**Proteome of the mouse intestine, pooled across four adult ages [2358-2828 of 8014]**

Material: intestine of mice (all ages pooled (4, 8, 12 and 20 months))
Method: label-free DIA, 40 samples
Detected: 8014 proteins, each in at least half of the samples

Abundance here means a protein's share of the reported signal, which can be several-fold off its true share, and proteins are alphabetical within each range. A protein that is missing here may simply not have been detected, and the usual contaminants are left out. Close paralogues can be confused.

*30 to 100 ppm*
RIKEN cDNA 2900026A02 gene (2900026A02Rik)
Acetoacetyl-CoA synthetase (Aacs)
ATP-binding cassette sub-family C member 3 (Abcc3)
ATP-binding cassette sub-family D member 1 (Abcd1)
ATP-binding cassette sub-family F member 2 (Abcf2)
Broad substrate specificity ATP-binding cassette transporter ABCG2 (Abcg2)
Monoacylglycerol lipase ABHD6 (Abhd6)
Short/branched chain specific acyl-CoA dehydrogenase, mitochondrial (Acadsb)
Golgi resident protein GCP60 (Acbd3)
Acyl-coenzyme A thioesterase 11 (Acot11)
Acyl-coenzyme A thioesterase 8 (Acot8)
Lysosomal acid phosphatase (Acp2)
Acetyl-coenzyme A synthetase, cytoplasmic (Acss2)
Actin-related protein 10 (Actr10)
Adhesion G protein-coupled receptor E5 (Adgre5)
ADP-ribosylhydrolase ARH1 (Adprh)
Proteasomal ubiquitin receptor ADRM1 (Adrm1)
Afadin (Afdn)
AHNAK nucleoprotein 2 (Ahnak2)
A-kinase anchor protein 12 (Akap12)
Aldose reductase-related protein 2 (Akr1b8)
RAC-alpha serine/threonine-protein kinase (Akt1)
Aldehyde dehydrogenase, cytosolic 1 (Aldh1a7)
AP-1 complex subunit gamma-like 2 (Ap1g2)
AP-3 complex subunit beta-1 (Ap3b1)
AP-3 complex subunit delta-1 (Ap3d1)
Adipocyte plasma membrane-associated protein (Apmap)
DCC-interacting protein 13-alpha (Appl1)
Brefeldin A-inhibited guanine nucleotide-exchange protein 1 (Arfgef1)
Rho GTPase-activating protein 18 (Arhgap18)
Armadillo repeat-containing protein 1 (Armc1)
Beta-arrestin-1 (Arrb1)
Aspartoacylase (Aspa)
Endoplasmic reticulum transmembrane helix translocase (Atp13a1)
Sodium/potassium-transporting ATPase subunit alpha-2 (Atp1a2)
V-type proton ATPase subunit D (Atp6v1d)
V-type proton ATPase subunit H (Atp6v1h)
Phospholipid-transporting ATPase IC (Atp8b1)
Beta-1,4-galactosyltransferase 1 (B4galt1)
Bromodomain adjacent to zinc finger domain protein 2A (Baz2a)
Breast cancer anti-estrogen resistance protein 1 (Bcar1)
Breast carcinoma-amplified sequence 1 homolog (Bcas1)
Cholinesterase (Bche)
Myc box-dependent-interacting protein 1 (Bin1)
Vesicle transport protein SEC20 (Bnip1)
BolA-like protein 1 (Bola1)
BolA-like protein 2 (Bola2)
Bisphosphoglycerate mutase (Bpgm)
eIF5-mimic protein 1 (Bzw2)
Voltage-dependent calcium channel subunit alpha-2/delta-1 (Cacna2d1)
Adenylyl cyclase-associated protein 2 (Cap2)
Peripheral plasma membrane protein CASK (Cask)
Coiled-coil domain-containing protein 6 (Ccdc6)
Coiled-coil domain-containing protein 9 (Ccdc9)
Coiled-coil domain-containing protein 90B, mitochondrial (Ccdc90b)
Copper chaperone for superoxide dismutase (Ccs)
Serine/threonine-protein kinase MRCK beta (Cdc42bpb)
Cyclin-dependent kinase 2-associated protein 1 (Cdk2ap1)
Cyclin-dependent kinase 5 (Cdk5)
Ceramide synthase 6 (Cers6)
Coiled-coil-helix-coiled-coil-helix domain-containing protein 7 (Chchd7)
Calcium homeostasis endoplasmic reticulum protein (Cherp)
Charged multivesicular body protein 6 (Chmp6)
Cold-inducible RNA-binding protein (Cirbp)
Cytoskeleton-associated protein 5 (Ckap5)
Metal transporter CNNM4 (Cnnm4)
Protein canopy homolog 3 (Cnpy3)
Cytochrome c oxidase assembly factor 6 homolog (Coa6)
Bifunctional coenzyme A synthase (Coasy)
Collagen alpha-1(XIV) chain (Col14a1)
COMM domain-containing protein 3 (Commd3)
COMM domain-containing protein 8 (Commd8)
Coatomer subunit gamma-2 (Copg2)
COP9 signalosome complex subunit 3 (Cops3)
Cytochrome c oxidase assembly protein COX20, mitochondrial (Cox20)
Ceruloplasmin (Cp)
Carboxypeptidase A2 (Cpa2)
Carboxypeptidase D (Cpd)
Copine-1 (Cpne1)
Serine/threonine-protein phosphatase CPPED1 (Cpped1)
Carnitine O-acetyltransferase (Crat)
Tyrosine-protein kinase CSK (Csk)
Chondroitin sulfate proteoglycan 4 (Cspg4)
Cysteine and glycine-rich protein 2 (Csrp2)
Cysteine and glycine-rich protein 3 (Csrp3)
C-terminal-binding protein 2 (Ctbp2)
Cullin-1 (Cul1)
Cytochrome P450 2S1 (Cyp2s1)
Cytochrome P450 4V2 (Cyp4v2)
Lanosterol 14-alpha demethylase (Cyp51a1)
Dynactin subunit 6 (Dctn6)
DCN1-like protein 1 (Dcun1d1)
L-xylulose reductase (Dcxr)
DDRGK domain-containing protein 1 (Ddrgk1)
ATP-dependent RNA helicase DDX19A (Ddx19a)
RNA helicase (Ddx23)
DnaJ homolog subfamily C member 1 (Dnajc1)
DnaJ homolog subfamily C member 11 (Dnajc11)
Dynamin-1 (Dnm1)
Protein DPCD (Dpcd)
Dolichol-phosphate mannosyltransferase subunit 1 (Dpm1)
Protein Dr1 (Dr1)
Developmentally-regulated GTP-binding protein 1 (Drg1)
Dystonin (Dst)
Dystrobrevin alpha (Dtna)
E3 ubiquitin-protein ligase DTX3L (Dtx3l)
NAD(P)H oxidase (H(2)O(2)-forming) (Duox2)
Cytoplasmic dynein 1 light intermediate chain 2 (Dync1li2)
Dynein light chain Tctex-type 1 (Dynlt1)
Eosinophil cationic protein 2 (Ear2)
Etoposide-induced protein 2.4 (Ei24)
Embigin (Emb)
ER membrane protein complex subunit 8 (Emc8)
Echinoderm microtubule-associated protein-like 1 (Eml1)
Cytosolic endo-beta-N-acetylglucosaminidase (Engase)
Epidermal growth factor receptor substrate 15-like 1 (Eps15l1)
Erbin (Erbin)
Exosome complex component MTR3 (Exosc6)
Prothrombin (F2)
Fatty-acid amide hydrolase 1 (Faah)
Protein FAM114A2 (Fam114a2)
Protein FAM241B (Fam241b)
Protein FAM3B (Fam3b)
Family with sequence similarity 98, member C (Fam98c)
Filamin-binding LIM protein 1 (Fblim1)
Fructose-1,6-bisphosphatase 1 (Fbp1)
Low affinity immunoglobulin gamma Fc region receptor II (Fcgr2)
Fermitin family homolog 1 (Fermt1)
Fibrinogen beta chain (Fgb)
Four and a half LIM domains protein 2 (Fhl2)
Pre-mRNA 3'-end-processing factor FIP1 (Fip1l1)
Peptidyl-prolyl cis-trans isomerase FKBP5 (Fkbp5)
Protein flightless-1 homolog (Flii)
Formin-binding protein 1 (Fnbp1)
Protein FRG1 (Frg1)
Alpha-ketoglutarate-dependent dioxygenase FTO (Fto)
Tissue alpha-L-fucosidase (Fuca1)
Cyclin-G-associated kinase (Gak)
Galanin peptides (Gal)
Polypeptide N-acetylgalactosaminyltransferase 1 (Galnt1)
Polypeptide N-acetylgalactosaminyltransferase 4 (Galnt4)
Guanylate-binding protein 2 (Gbp2)
Guanylate-binding protein 7 (Gbp7)
Grancalcin (Gca)
Glutamate--cysteine ligase catalytic subunit (Gclc)
ADP-ribosylation factor-binding protein GGA1 (Gga1)
Gamma-glutamyl hydrolase (Ggh)
ARF GTPase-activating protein GIT1 (Git1)
Glycolipid transfer protein (Gltp)
Cytokine-like nuclear factor N-PAC (Glyr1)
Ganglioside GM2 activator (Gm2a)
Glutathione S-transferase (Gm3776)
Glucosamine 6-phosphate N-acetyltransferase (Gnpnat1)
Golgin subfamily A member 2 (Golga2)
Golgin subfamily A member 5 (Golga5)
Golgi phosphoprotein 3-like (Golph3l)
Golgi SNAP receptor complex member 1 (Gosr1)
Golgi SNAP receptor complex member 2 (Gosr2)
Pancreatic secretory granule membrane major glycoprotein GP2 (Gp2)
Glycogen synthase kinase-3 beta (Gsk3b)
Maleylacetoacetate isomerase (Gstz1)
General transcription factor IIF subunit 1 (Gtf2f1)
GTP-binding protein 1 (Gtpbp1)
Beta-glucuronidase (Gusb)
Class II histocompatibility antigen, M beta 1 chain (H2-DMb1)
H-2 class II histocompatibility antigen, I-A beta chain (H2-Eb1)
H-2 class I histocompatibility antigen, D-37 alpha chain (H2-T23)
Histone H2B type 3-B (H2bc26/H2bu2)
Very-long-chain (3R)-3-hydroxyacyl-CoA dehydratase 3 (Hacd3)
2-Hydroxyacid oxidase 2 (Hao2)
Haloacid dehalogenase-like hydrolase domain-containing protein 2 (Hdhd2)
3-hydroxyisobutyryl-CoA hydrolase, mitochondrial (Hibch)
Homeodomain-only protein (Hopx)
Histidine-rich glycoprotein (Hrg)
11-beta-hydroxysteroid dehydrogenase 1 (Hsd11b1)
11-beta-hydroxysteroid dehydrogenase type 2 (Hsd11b2)
Estradiol 17-beta-dehydrogenase 2 (Hsd17b2)
Hydroxysteroid dehydrogenase-like protein 2 (Hsdl2)
Protein HTATIP2 (Htatip2)
Intercellular adhesion molecule 1 (Icam1)
Antiviral innate immune response effector IFIT1 (Ifit1)
Immunoglobulin-binding protein 1 (Igbp1)
Ig heavy chain V region 1-62-3 (Ighv1-62-3/Ighv1-72)
Immunoglobulin heavy variable 10-1 (Ighv10-1)
Immunoglobulin kappa variable 14-111 (Igkv14-111)
Immunoglobulin kappa variable 5-48 (Igkv5-48)
Immunoglobulin kappa chain variable 9-124 (Igkv9-124)
Immunoglobulin lambda constant 1 (Iglc1)
Inosine-5'-monophosphate dehydrogenase 2 (Impdh2)
Interferon regulatory factor 2-binding protein 2 (Irf2bp2)
Isochorismatase domain-containing protein 2A (Isoc2a)
Integrin alpha-V (Itgav)
Inter-alpha-trypsin inhibitor heavy chain H1 (Itih1)
Integral membrane protein 2B (Itm2b)
Inositol 1,4,5-trisphosphate-gated calcium channel ITPR3 (Itpr3)
Protein IWS1 homolog (Iws1)
Kalirin (Kalrn)
Kinesin-like protein KIF2A (Kif2a)
Kinesin light chain 1 (Klc1)
Kinectin (Ktn1)
Laminin subunit alpha-5 (Lama5)
Ragulator complex protein LAMTOR1 (Lamtor1)
La-related protein 1 (Larp1)
Leucine carboxyl methyltransferase 1 (Lcmt1)
Lipid droplet-associated hydrolase (Ldah)
Low-density lipoprotein receptor (Ldlr)
LEM domain-containing protein 2 (Lemd2)
Phospholysine phosphohistidine inorganic pyrophosphate phosphatase (Lhpp)
Hormone-sensitive lipase (Lipe)
Leucyl-cystinyl aminopeptidase (Lnpep)
Acyl-CoA:lysophosphatidylglycerol acyltransferase 1 (Lpgat1)
Leucine-rich repeat flightless-interacting protein 2 (Lrrfip2)
U6 snRNA-associated Sm-like protein LSm2 (Lsm2)
Luc7-like protein 3 (Luc7l3)
Latexin (Lxn)
Lymphocyte antigen 6C1 (Ly6c1)
Cell growth-regulating nucleolar protein (Lyar)
Microtubule-actin cross-linking factor 1, isoforms 1/2/3/4 (Macf1)
Lysosomal alpha-mannosidase (Man2b1)
Microtubule-associated protein 1 light chain 3 alpha (Map1lc3a)
Dual specificity mitogen-activated protein kinase kinase 2 (Map2k2)
Microtubule-associated protein RP/EB family member 3 (Mapre3)
Serine/threonine-protein kinase MARK2 (Mark2)
Methyl-CpG-binding domain protein 2 (Mbd2)
DNA replication licensing factor MCM2 (Mcm2)
DNA replication licensing factor MCM4 (Mcm4)
DNA replication licensing factor MCM6 (Mcm6)
DNA replication licensing factor MCM7 (Mcm7)
Malignant T-cell-amplified sequence 1 (Mcts1)
Methyltransferase-like 26 (Mettl26)
Microfibril-associated glycoprotein 4 (Mfap4)
Major facilitator superfamily domain-containing protein 10 (Mfsd10)
Monoglyceride lipase (Mgll)
Calcium uptake protein 1, mitochondrial (Micu1)
Calcium uptake protein 2, mitochondrial (Micu2)
Matrilysin (Mmp7)
MOB kinase activator 1B (Mob1b/Mob1a)
Putative helicase MOV-10 (Mov10)
Large ribosomal subunit protein uL1m (Mrpl1)
Large ribosomal subunit protein uL11m (Mrpl11)
Large ribosomal subunit protein uL24m (Mrpl24)
Large ribosomal subunit protein mL41 (Mrpl41)
Large ribosomal subunit protein mL43 (Mrpl43)
Large ribosomal subunit protein bL9m (Mrpl9)
Small ribosomal subunit protein uS14m (Mrps14)
Small ribosomal subunit protein bS16m (Mrps16)
Small ribosomal subunit protein mS23 (Mrps23)
Small ribosomal subunit protein bS6m (Mrps6)
Ribosome-recycling factor, mitochondrial (Mrrf)
Male-specific lethal 1 homolog (Msl1)
Methionine-R-sulfoxide reductase B3, mitochondrial (Msrb3)
Metallothionein-1 (Mt1)
Monofunctional C1-tetrahydrofolate synthase, mitochondrial (Mthfd1l)
Phosphatidylinositol-3,5-bisphosphate 3-phosphatase MTMR2 (Mtmr2)
Metaxin-2 (Mtx2)
Murinoglobulin-1 (Mug1)
N-alpha-acetyltransferase 15, NatA auxiliary subunit (Naa15)
NEDD8-activating enzyme E1 regulatory subunit (Nae1)
N-acetyltransferase 8 (Nat8)
N-acetyltransferase 8 (GCN5-related) family member 4 (Nat8f4)
Probable N-acetyltransferase family 8 member 5 (Nat8f5)
ATP-dependent (S)-NAD(P)H-hydrate dehydratase (Naxd)
Neurocalcin-delta (Ncald)
Nuclear cap-binding protein subunit 1 (Ncbp1)
Nck-associated protein 1 (Nckap1)
Protein NEDD1 (Nedd1)
Negative elongation factor A (Nelfa)
Nuclear factor NF-kappa-B p105 subunit (Nfkb1)
NHS-like protein 3 (Nhsl3)
Protein NipSnap homolog 3B (Nipsnap3b)
NACHT, LRR and PYD domains-containing protein 6 (Nlrp6)
NmrA-like family domain-containing protein 1 (Nmral1)
Nucleolar protein 16 (Nop16)
Nuclear protein localization protein 4 homolog (Nploc4)
Nardilysin (Nrdc)
RNA cytosine C(5)-methyltransferase NSUN2 (Nsun2)
5'-nucleotidase (Nt5e)
NudC domain-containing protein 2 (Nudcd2)
U8 snoRNA-decapping enzyme (Nudt16)
Diphosphoinositol polyphosphate phosphohydrolase 2 (Nudt4)
Nuclear pore complex protein Nup50 (Nup50)
Nucleoporin p58/p45 (Nup58)
Nuclear pore glycoprotein p62 (Nup62)
Nuclear pore complex protein Nup93 (Nup93)
Nuclear pore complex protein Nup98-Nup96 (Nup98)
Occludin (Ocln)
Oxoglutarate dehydrogenase (succinyl-transferring) (Ogdhl)
UDP-N-acetylglucosamine--peptide N-acetylglucosaminyltransferase 110 kDa subunit (Ogt)
Protein OS-9 (Os9)
Polyadenylate-binding protein (Pabpc4)
Paralemmin-1 (Palm)
Protein mono-ADP-ribosyltransferase PARP9 (Parp9)
Pre-B-cell leukemia transcription factor-interacting protein 1 (Pbxip1)
Proprotein convertase subtilisin/kexin type 5 (Pcsk5)
Prenylcysteine oxidase 1 (Pcyox1)
[Pyruvate dehydrogenase (acetyl-transferring)] kinase isozyme 3, mitochondrial (Pdk3)
PDZ domain-containing protein 11 (Pdzd11)
Peptidoglycan recognition protein 1 (Pglyrp1)
GPI-anchor transamidase component PIGS (Pigs)
Phospholipase A-2-activating protein (Plaa)
Placenta-specific gene 8 protein (Plac8)
Putative phospholipase B-like 2 (Plbd2)
1-phosphatidylinositol 4,5-bisphosphate phosphodiesterase delta-1 (Plcd1)
Pleckstrin homology domain-containing family A member 6 (Plekha6)
Perilipin-4 (Plin4)
Phospholipid scramblase 1 (Plscr1)
N-fatty-acyl-amino acid synthase/hydrolase PM20D1 (Pm20d1)
Mitochondrial-processing peptidase subunit alpha (Pmpca)
Mitochondrial-processing peptidase subunit beta (Pmpcb)
Pancreatic lipase-related protein 2 (Pnliprp2)
DNA-directed RNA polymerase II subunit RPB4 (Polr2d)
DNA-directed RNA polymerase II subunit RPB9 (Polr2i)
Serum paraoxonase/arylesterase 2 (Pon2)
Peptidyl-prolyl cis-trans isomerase F, mitochondrial (Ppif)
Protein phosphatase 1A (Ppm1a)
Protein phosphatase methylesterase 1 (Ppme1)
Serine/threonine-protein phosphatase 2A 55 kDa regulatory subunit B alpha isoform (Ppp2r2a)
Serine/threonine-protein phosphatase 2A 56 kDa regulatory subunit gamma isoform (Ppp2r5c)
Serine/threonine-protein phosphatase 5 (Ppp5c)
Major prion protein (Prnp)
Prolyl-tRNA synthetase associated domain-containing protein 1 (Prorsd1)
U4/U6 small nuclear ribonucleoprotein Prp31 (Prpf31)
Pre-mRNA-processing factor 6 (Prpf6)
Proline-rich protein 15 (Prr15)
PC4 and SFRS1-interacting protein (Psip1)
26S proteasome non-ATPase regulatory subunit 5 (Psmd5)
Proteasome activator complex subunit 3 (Psme3)
Proteasome inhibitor PI31 subunit (Psmf1)
Paraspeckle component 1 (Pspc1)
Small ribosomal subunit protein mS39 (Ptcd3)
Protein tyrosine phosphatase type IVA 2 (Ptp4a2)
Tyrosine-protein phosphatase non-receptor type 11 (Ptpn11)
Tyrosine-protein phosphatase non-receptor type 6 (Ptpn6)
Rab3 GTPase-activating protein non-catalytic subunit (Rab3gap2)
Ras-related protein Ral-A (Rala)
Ribonucleoprotein PTB-binding 1 (Raver1)
Reticulocalbin-1 (Rcn1)
Retinol dehydrogenase 11 (Rdh11)
Retinol dehydrogenase 14 (Rdh14)
Regenerating islet-derived protein 3-gamma (Reg3g)
Regulator of G-protein signaling 10 (Rgs10)
GTP-binding protein Rheb (Rheb)
Rho-related GTP-binding protein RhoG (Rhog)
Receptor-interacting serine/threonine-protein kinase 3 (Ripk3)
E3 ubiquitin-protein ligase RNF114 (Rnf114)
E3 ubiquitin-protein ligase RNF13 (Rnf13)
E3 ubiquitin-protein ligase RNF213 (Rnf213)
Rho-associated protein kinase 2 (Rock2)
RWD domain-containing protein 1 (Rwdd1)
Small COPII coat GTPase SAR1A (Sar1a)
Specifically androgen-regulated gene protein (Sarg)
U4/U6.U5 tri-snRNP-associated protein 1 (Sart1)
Saccharopine dehydrogenase-like oxidoreductase (Sccpdh)
Sec1 family domain-containing protein 1 (Scfd1)
Selenocysteine lyase (Scly)
Protein SCO1 homolog, mitochondrial (Sco1)
Protein scribble homolog (Scrib)
Secernin-2 (Scrn2)
SCY1-like protein 2 (Scyl2)
45 kDa calcium-binding protein (Sdf4)
Selenide, water dikinase 1 (Sephs1)
Small EDRK-rich factor 2 (Serf2)
Leukocyte elastase inhibitor (Serpinb9)
Splicing factor 3B subunit 4 (Sf3b4)
Beta-sarcoglycan (Sgcb)
Endophilin-B1 (Sh3glb1)
Endophilin-B2 (Sh3glb2)
Shootin-1 (Shtn1)
Solute carrier family 12 member 7 (Slc12a7)
Neutral amino acid transporter B(0) (Slc1a5)
Electrogenic aspartate/glutamate antiporter SLC25A13, mitochondrial (Slc25a13)
Mitochondrial adenyl nucleotide antiporter SLC25A23 (Slc25a23)
Solute carrier family 2, facilitated glucose transporter member 2 (Slc2a2)
Acetyl-coenzyme A transporter 1 (Slc33a1)
Solute carrier family 37 (glucose-6-phosphate transporter), member 4 (Slc37a4)
Amino acid transporter heavy chain SLC3A1 (Slc3a1)
Large neutral amino acids transporter small subunit 4 (Slc43a2)
Choline transporter-like protein 1 (Slc44a1)
Choline transporter-like protein 3 (Slc44a3)
Electrogenic sodium bicarbonate cotransporter 1 (Slc4a4)
Sodium bicarbonate cotransporter 3 (Slc4a7)
Y+L amino acid transporter 1 (Slc7a7)
STE20-like serine/threonine-protein kinase (Slk)
SWI/SNF-related matrix-associated actin-dependent regulator of chromatin subfamily A member 5 (Smarca5)
SWI/SNF-related matrix-associated actin-dependent regulator of chromatin subfamily E member 1 (Smarce1)
Structural maintenance of chromosomes protein 1A (Smc1a)
Structural maintenance of chromosomes protein 3 (Smc3)
Small integral membrane protein 20 (Smim20)
Sphingomyelin phosphodiesterase 3 (Smpd3)
U5 small nuclear ribonucleoprotein 40 kDa protein (Snrnp40)
U2 small nuclear ribonucleoprotein B'' (Snrpb2)
Beta-2-syntrophin (Sntb2)
Sorting nexin-4 (Snx4)
Sterol O-acyltransferase 1 (Soat1)
Sortilin (Sort1)
Serine palmitoyltransferase 2 (Sptlc2)
Signal recognition particle 14 kDa protein (Srp14)
SRSF protein kinase 1 (Srpk1)
Signal recognition particle receptor subunit alpha (Srpra)
Signal recognition particle receptor subunit beta (Srprb)
Serine/arginine-rich splicing factor 9 (Srsf9)
Sulfiredoxin-1 (Srxn1)
Signal transducing adapter molecule 1 (Stam)
STE20/SPS1-related proline-alanine-rich protein kinase (Stk39)
Striatin-3 (Strn3)
E3 ubiquitin-protein ligase CHIP (Stub1)
Syntaxin-8 (Stx8)
Syntaxin-binding protein 2 (Stxbp2)
Syntaxin-binding protein 3 (Stxbp3)
Switch-associated protein 70 (Swap70)
Syncollin (Sycn)
Nesprin-2 (Syne2)
Serine/threonine-protein kinase TAO3 (Taok3)
Antigen peptide transporter 2 (Tap2)
Thrombomodulin (Thbd)
Thimet oligopeptidase (Thop1)
Tubulointerstitial nephritis antigen-like (Tinagl1)
Tight junction protein ZO-3 (Tjp3)
Transmembrane protein 120A (Tmem120a)
Protein kish-A (Tmem167a)
Transmembrane protein 19 (Tmem19)
Transmembrane protein 214 (Tmem214)
Cell cycle control protein 50B (Tmem30b)
Thioredoxin-related transmembrane protein 2 (Tmx2)
Protein disulfide-isomerase TMX3 (Tmx3)
182 kDa tankyrase-1-binding protein (Tnks1bp1)
Transportin-3 (Tnpo3)
Toll-interacting protein (Tollip)
Mitochondrial import receptor subunit TOM34 (Tomm34)
DNA topoisomerase 2-beta (Top2b)
Torsin-1A-interacting protein 1 (Tor1aip1)
Transformer-2 protein homolog alpha (Tra2a)
Trafficking protein particle complex subunit 5 (Trappc5)
E3 ubiquitin/ISG15 ligase TRIM25 (Trim25)
Cdc42-interacting protein 4 (Trip10)
tRNA (guanine(37)-N(1))-methyltransferase (Trmt5)
Elongation factor Ts, mitochondrial (Tsfm)
Tumor susceptibility gene 101 protein (Tsg101)
Tetraspanin-13 (Tspan13)
Translocator protein (Tspo)
Tetratricopeptide repeat protein 1 (Ttc1)
Tubulin--tyrosine ligase-like protein 12 (Ttll12)
Titin (Ttn)
Thioredoxin-interacting protein (Txnip)
Thioredoxin reductase 2, mitochondrial (Txnrd2)
U2 snRNP-associated SURP motif-containing protein (U2surp)
Ubiquitin-conjugating enzyme E2 A (Ube2a)
Ubiquitin-conjugating enzyme E2 Z (Ube2z)
Ubiquitin recognition factor in ER-associated degradation protein 1 (Ufd1)
Protein unc-119 homolog B (Unc119b)
Protein unc-45 homolog A (Unc45a)
Uroporphyrinogen decarboxylase (Urod)
Ubiquitin carboxyl-terminal hydrolase 10 (Usp10)
Ubiquitin carboxyl-terminal hydrolase 15 (Usp15)
Ubiquitin carboxyl-terminal hydrolase 4 (Usp4)
Vacuolar protein sorting-associated protein 28 homolog (Vps28)
Vacuolar protein sorting-associated protein 4A (Vps4a)
Vacuolar protein sorting-associated protein 53 homolog (Vps53)
Serine/threonine-protein kinase VRK1 (Vrk1)
Vesicle transport through interaction with t-SNAREs homolog 1A (Vti1a)
von Willebrand factor A domain-containing protein 8 (Vwa8)
WW domain-binding protein 11 (Wbp11)
Methylosome protein WDR77 (Wdr77)
5'-3' exoribonuclease 2 (Xrn2)
Synaptobrevin homolog YKT6 (Ykt6)
YTH domain-containing family protein 3 (Ythdf3)
Protein archease (Zbtb8os)
Zinc finger CCCH domain-containing protein 15 (Zc3h15)
Zinc finger CCCH domain-containing protein 18 (Zc3h18)
Protein ZNRD2 (Znrd2)
Zinc finger ZZ-type and EF-hand domain-containing protein 1 (Zzef1)